Glycine max LOC100817464 – thioredoxin-dependent peroxiredoxin [A0A0R4J2P7]

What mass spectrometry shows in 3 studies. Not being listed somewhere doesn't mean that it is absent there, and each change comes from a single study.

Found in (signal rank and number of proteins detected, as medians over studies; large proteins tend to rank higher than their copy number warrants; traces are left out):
• root	rank 200 of 5500 (1 study)
• tofu	rank 130 of 1300 (1 study)
• miso (microbial community with Glycine max)	rank 180 of 1200 (1 study)
• tempeh (microbial community with Glycine max)	rank 230 of 1100 (1 study)
• radicle	rank 550 of 3100 (1 study)